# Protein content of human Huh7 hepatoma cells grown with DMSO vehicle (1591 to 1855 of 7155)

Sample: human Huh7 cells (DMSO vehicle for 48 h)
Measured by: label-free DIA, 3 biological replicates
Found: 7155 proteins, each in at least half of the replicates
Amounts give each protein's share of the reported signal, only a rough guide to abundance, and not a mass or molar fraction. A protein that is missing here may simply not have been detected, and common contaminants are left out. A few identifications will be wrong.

Rank,Symbol,Share (%)
1591,WDR3,0.011
1592,YTHDF2,0.011
1593,NDUFB6,0.011
1594,PFKL,0.011
1595,MSI2,0.011
1596,NDUFA5,0.011
1597,PEPD,0.011
1598,CCDC71L,0.011
1599,PAPOLA,0.011
1600,TSR1,0.011
1601,SEC23IP,0.011
1602,ATP6V1B2,0.011
1603,ACAA1,0.011
1604,MTREX,0.011
1605,FTH1,0.011
1606,HDAC1,0.011
1607,HSP90AB4P,0.011
1608,SUN1,0.011
1609,ABHD11,0.011
1610,RFC3,0.011
1611,SH3PXD2B,0.011
1612,CRKL,0.011
1613,PAK1,0.011
1614,ESPL1,0.011
1615,ENDOD1,0.011
1616,OSTC,0.011
1617,SULT1A1,0.011
1618,RER1,0.011
1619,MRPL1,0.011
1620,PAK1IP1,0.011
1621,IPO4,0.011
1622,BAG2,0.011
1623,POLR2F,0.011
1624,IDE,0.011
1625,PBK,0.011
1626,URM1,0.011
1627,AGPAT5,0.011
1628,OGT,0.011
1629,PPP6C,0.011
1630,MRPS10,0.011
1631,MRPL46,0.011
1632,FAM50A,0.011
1633,PDCD5,0.011
1634,UGP2,0.011
1635,ZFR,0.011
1636,HGS,0.011
1637,SEC23B,0.011
1638,NDUFS7,0.011
1639,MRPS23,0.011
1640,UHRF1,0.011
1641,BAG3,0.011
1642,LGALS3BP,0.011
1643,TMED4,0.011
1644,TMEM87A,0.011
1645,LUC7L3,0.011
1646,DERL1,0.011
1647,TIMM13,0.011
1648,POLR1G,0.011
1649,NAA50,0.011
1650,CD81,0.011
1651,MNAT1,0.011
1652,EXOSC3,0.011
1653,TOP2B,0.011
1654,PDCD10,0.011
1655,TMX3,0.011
1656,FKBP5,0.011
1657,TBCD,0.011
1658,DDX54,0.011
1659,SH3BP1,0.011
1660,NDUFAF3,0.011
1661,DNAJA3,0.011
1662,BAZ1B,0.011
1663,QDPR,0.011
1664,TRIM72,0.011
1665,SH3KBP1,0.011
1666,ADAM10,0.011
1667,HSDL2,0.011
1668,TMOD2,0.011
1669,CREG1,0.011
1670,ATP6V1C1,0.011
1671,DNAJC9,0.011
1672,ADSS2,0.011
1673,MRPL38,0.01
1674,NUP153,0.01
1675,TBL1XR1,0.01
1676,ZBTB48,0.01
1677,C8orf33,0.01
1678,PPIL4,0.01
1679,SH3BGRL,0.01
1680,OXA1L,0.01
1681,EFHD2,0.01
1682,RNMT,0.01
1683,UBE2O,0.01
1684,RBM12,0.01
1685,NAPA,0.01
1686,POLR1D,0.01
1687,MSH2,0.01
1688,MRPL9,0.01
1689,NOL11,0.01
1690,PSMF1,0.01
1691,PARN,0.01
1692,MBNL1,0.01
1693,AP1G1,0.01
1694,ATOX1,0.01
1695,RPE,0.01
1696,RFC2,0.01
1697,USP11,0.01
1698,BAG6,0.01
1699,NUCB1,0.01
1700,MAL2,0.01
1701,PTPN1,0.01
1702,SERF2,0.01
1703,RAB1B,0.01
1704,NCLN,0.01
1705,BLVRA,0.01
1706,TMEM65,0.01
1707,SHPRH,0.01
1708,HCCS,0.01
1709,NCBP2,0.01
1710,GET3,0.01
1711,MARCKSL1,0.01
1712,RALA,0.01
1713,RECQL,0.01
1714,NDUFS3,0.01
1715,SRPRA,0.01
1716,ARL1,0.01
1717,ST14,0.01
1718,ACO1,0.01
1719,SUPT5H,0.01
1720,DDX23,0.01
1721,RPL7L1,0.01
1722,MRPS18B,0.01
1723,TRIM56,0.01
1724,PLBD2,0.01
1725,PSMD10,0.01
1726,ILVBL,0.01
1727,ALDH3A2,0.01
1728,STEAP2,0.01
1729,PGM3,0.01
1730,UPF1,0.01
1731,AP1M2,0.01
1732,TMEM263,0.01
1733,DIAPH1,0.01
1734,NUP155,0.01
1735,DPF2,0.01
1736,CBFB,0.01
1737,NT5C,0.01
1738,HMGN3,0.01
1739,ORC3,0.01
1740,KLC1,0.01
1741,NIPSNAP2,0.01
1742,OXCT1,0.01
1743,PUS7,0.01
1744,CHERP,0.01
1745,HAUS5,0.01
1746,LRPAP1,0.01
1747,CPSF4,0.01
1748,POLR1C,0.01
1749,POLE,0.01
1750,PRPF38B,0.01
1751,ENSA,0.01
1752,POMP,0.01
1753,AFG3L2,0.01
1754,RAB13,0.01
1755,STAU1,0.01
1756,ZC3H14,0.01
1757,RNF40,0.01
1758,S100A13,0.01
1759,NKRF,0.01
1760,CD47,0.01
1761,TWF1,0.01
1762,MRPL11,0.01
1763,ATP6V1G1,0.01
1764,MRPL50,0.01
1765,TMED7,0.01
1766,DNAJC8,0.01
1767,AP3D1,0.01
1768,FXR2,0.01
1769,LANCL1,0.01
1770,MRPL13,0.0099
1771,POLDIP2,0.0099
1772,XPNPEP1,0.0099
1773,WDR82,0.0099
1774,RBM4,0.0099
1775,SLC35B2,0.0099
1776,RHEB,0.0099
1777,UTP3,0.0099
1778,HIBADH,0.0099
1779,MRPS28,0.0099
1780,CTBP2,0.0099
1781,UBE2T,0.0099
1782,SGPL1,0.0099
1783,RPF2,0.0099
1784,PABPC4,0.0099
1785,NOSIP,0.0099
1786,HK2,0.0099
1787,CMPK1,0.0099
1788,TOP2A,0.0098
1789,DNAJB4,0.0098
1790,DNMT1,0.0098
1791,AGL,0.0098
1792,PITPNB,0.0098
1793,GSDMD,0.0098
1794,RNF213,0.0098
1795,MRPL39,0.0098
1796,TAX1BP3,0.0098
1797,ASAP2,0.0098
1798,RRP9,0.0098
1799,DFFA,0.0098
1800,SRXN1,0.0098
1801,DDX24,0.0098
1802,MYCBP,0.0098
1803,PFDN4,0.0098
1804,DNM1L,0.0097
1805,NSA2,0.0097
1806,SLC16A1,0.0097
1807,SMCHD1,0.0097
1808,CRK,0.0097
1809,RBM42,0.0097
1810,UNC45A,0.0097
1811,UTP14A,0.0097
1812,PAIP1,0.0097
1813,RPA3,0.0097
1814,IPO11,0.0097
1815,SERPINB7,0.0097
1816,CDC5L,0.0097
1817,RBP1,0.0097
1818,NELFE,0.0097
1819,ATP6V1D,0.0097
1820,PRRC2A,0.0097
1821,TLN2,0.0097
1822,HDHD5,0.0097
1823,ITCH,0.0097
1824,FNDC3A,0.0097
1825,NADK2,0.0096
1826,HPCAL1,0.0096
1827,COX15,0.0096
1828,ACOX1,0.0096
1829,MRPL4,0.0096
1830,PSMD9,0.0096
1831,SPCS1,0.0096
1832,TIAL1,0.0096
1833,SYK,0.0096
1834,ITPR3,0.0096
1835,FAM83H,0.0096
1836,SNCG,0.0096
1837,EDF1,0.0096
1838,SMARCA4,0.0096
1839,HTRA2,0.0096
1840,MRPS35,0.0095
1841,RAC2,0.0095
1842,RRP1,0.0095
1843,DERPC,0.0095
1844,DDB2,0.0095
1845,CBL,0.0095
1846,ENAH,0.0095
1847,NUP62,0.0095
1848,RNPEP,0.0095
1849,CLPX,0.0095
1850,NUP58,0.0095
1851,RSU1,0.0095
1852,TMEM256,0.0095
1853,VRK1,0.0095
1854,DYNC1I2,0.0095
1855,POLR3H,0.0095